Staphylococcus aureus SAOUHSC_00357, HTH cro/C1-type domain-containing protein [Q2G104]

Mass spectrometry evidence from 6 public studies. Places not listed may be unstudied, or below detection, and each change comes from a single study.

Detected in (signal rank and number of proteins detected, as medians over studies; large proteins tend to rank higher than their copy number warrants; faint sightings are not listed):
  cultured cells	#620 of 1500 (5 studies, 540 to 960)

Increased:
  3.13 µM I16 vs DMSO, exponential phase, in Staphylococcus aureus NCTC 8325 cultures in exponential growth phase: 1.7× (n=3)
  3.13 µM I16 vs DMSO, stationary phase, in Staphylococcus aureus NCTC 8325 cultures in stationary growth phase: 1.8× (n=3)

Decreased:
  A549 cell infection environment vs TSB medium, in ciprofloxacin-resistant Staphylococcus aureus (strain NCTC 8325 background): 1.6× (n=3)
  A549 cell infection environment vs TSB medium, in ciprofloxacin-sensitive Staphylococcus aureus (strain NCTC 8325 background): 2.3× (n=3)
  ciprofloxacin-resistant vs ciprofloxacin-sensitive strain, both in TSB medium, in ciprofloxacin-resistant Staphylococcus aureus (strain NCTC 8325 background) vs ciprofloxacin-sensitive Staphylococcus aureus (strain NCTC 8325 background): 1.6× (n=3)
  monensin-resistant mutant 1 vs susceptible parent strain, in Staphylococcus aureus USA300 JE2 strains grown in Mueller-Hinton broth: 1.3× (n=2)